**Aldoa, Fructose-bisphosphate aldolase, Cavia porcellus [A0A286Y5K0]**

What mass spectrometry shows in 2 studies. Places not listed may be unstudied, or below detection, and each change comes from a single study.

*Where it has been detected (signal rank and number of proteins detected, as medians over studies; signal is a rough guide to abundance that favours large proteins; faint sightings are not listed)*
- cochlea | rank 43 of 1300 (1 study)
- retina | rank 120 of 6600 (1 study)
- sclera | rank 150 of 6100 (1 study)
- choroid | rank 250 of 6700 (1 study)